## Ndufa7 (NADH dehydrogenase [ubiquinone] 1 alpha subcomplex subunit 7), Rattus norvegicus

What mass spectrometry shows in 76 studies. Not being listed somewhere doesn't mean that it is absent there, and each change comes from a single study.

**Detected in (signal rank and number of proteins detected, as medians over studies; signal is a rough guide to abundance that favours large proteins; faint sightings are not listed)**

- cerebral cortex; #120 of 3900 (1 study)
- left ventricle; #240 of 5400 (1 study)
- heart left ventricle; #200 of 3300 (5 studies, 150 to 440)
- atrial cardiomyocytes; #280 of 4400 (1 study)
- submandibular gland; #330 of 4700 (1 study)
- heart; #230 of 2100 (8 studies, middle half 210 to 270)
- right ventricle; #400 of 5300 (1 study)
- cerebellar white matter; #470 of 4900 (1 study)
- spinal dorsal horn; #280 of 1700 (1 study)
- right atrium; #520 of 5700 (1 study)
- kidney; #510 of 5100 (3 studies, 390 to 580)
- Sertoli cells; #500 of 4400 (1 study)
- left atrium; #600 of 5600 (1 study)
- cerebellum molecular layer; #590 of 5100 (1 study)
- spermatids; #570 of 4200 (1 study)
- spermatocytes; #590 of 4300 (1 study)
- medial prefrontal cortex; #630 of 4500 (1 study)
- skeletal muscle; #610 of 3400 (1 study)
- hippocampus; #680 of 4200 (10 studies, middle half 480 to 850)
- plantaris muscle; #360 of 1100 (1 study)
- neocortex; #630 of 3300 (1 study)
- primitive heart tube; #1000 of 7100 (1 study)
- brain; #780 of 3300 (5 studies, 430 to 840)
- bone marrow mesenchymal stromal cells; #1200 of 7300 (1 study)
- nucleus accumbens; #1100 of 5900 (2 studies, 930 to 1300)
- tibialis anterior muscle; #420 of 640 (1 study)
- trigeminal ganglion; #1300 of 4800 (1 study)
- medial amygdala; #1300 of 4500 (1 study)
- heart primordium; #1600 of 7200 (1 study)
- cultured neuronal cells; #1600 of 6300 (1 study)
- frontal cortex; #1600 of 5800 (2 studies, 1500 to 1700)
- INS-1E cells; #1700 of 6300 (2 studies, 1300 to 2100)
- prostate; #1300 of 3900 (1 study)
- primary hepatocytes; #1000 of 2200 (1 study)
- liver; #1300 of 3500 (7 studies, 810 to 2200)
- visual cortex; #990 of 1900 (1 study)
- cortical neurons; #1300 of 3300 (2 studies, 1000 to 1600)
- neurointermediate lobe of pituitary; #2300 of 7400 (2 studies, 1400 to 3100)
- testis; #1800 of 4400 (2 studies, 1600 to 2000)
- cardiomyocytes; #1800 of 4000 (3 studies, 350 to 1900)
- cardiomyocyte-neuron co-culture; #1600 of 2500 (1 study)
- INS-1 cells; #2400 of 4600 (1 study)
- lung; #2800 of 5100 (1 study)
- thymus; #2500 of 3800 (1 study)

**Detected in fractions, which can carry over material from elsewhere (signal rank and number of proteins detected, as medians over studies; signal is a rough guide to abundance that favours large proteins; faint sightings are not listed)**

- right ventricle, mitochondria; #58 of 2500 (1 study)
- heart, mitochondria; #120 of 790 (1 study)
- L6 myoblasts, membranes; #380 of 6200 (1 study)
- hippocampus, synaptosomes; #370 of 2100 (1 study)
- hippocampus, synaptoneurosomes; #610 of 3800 (1 study)
- frontal cortex, synaptosomes; #990 of 6700 (1 study)
- striatum, membranes; #640 of 2400 (1 study)
- INS-1E cells, nucleus; #1300 of 9300 (1 study)
- INS-1E cells, membranes; #1600 of 9300 (1 study)

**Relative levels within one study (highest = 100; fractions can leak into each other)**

- left ventricle 100, right ventricle 56, right atrium 29, left atrium 29
- kidney 100, skeletal muscle 75, testis 16, lung 9
- kidney 100, brain 95, liver 54, testis 26
- fractions of INS-1E cells: nucleus 100, membranes 60, whole 40

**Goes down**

- Tbx18 transduction vs GFP transduction, in neonatal rat ventricular myocytes in culture: 1.5× (n=5)

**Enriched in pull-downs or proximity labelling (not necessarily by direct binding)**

- UV crosslinking vs no UV, after pacSph labelling, in streptavidin pull-downs of pacSph-labelled sphingolipid-protein complexes from Sgpl1-knockout rat Ins1E cells: 3.5× (n=4, technical repeats)

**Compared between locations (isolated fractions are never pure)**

- brain vs liver, in Rattus norvegicus: 1.7× higher (n=3)
- cardiac fibroblasts vs cardiomyocytes, in Rattus norvegicus: 2.3× lower (n=3)
- defect callus with scaffold vs contralateral bone, diabetic rats, 21 days, in femoral bone tissue of rats: 2.5× higher (n=4)
- nucleus vs total lysate, in Rattus norvegicus INS-1E cells: 2.4× higher (n=3)
- kidney vs liver, in Rattus norvegicus: 1.8× higher (n=3)
- left atrium vs left ventricle, in heart tissue of rats: 3.5× lower (n=3)
- lung vs kidney, in Rattus norvegicus: 12× lower (n=4)
- testis vs kidney, in Rattus norvegicus: 6× lower (n=4)
- testis vs liver, in Rattus norvegicus: 2× lower (n=3)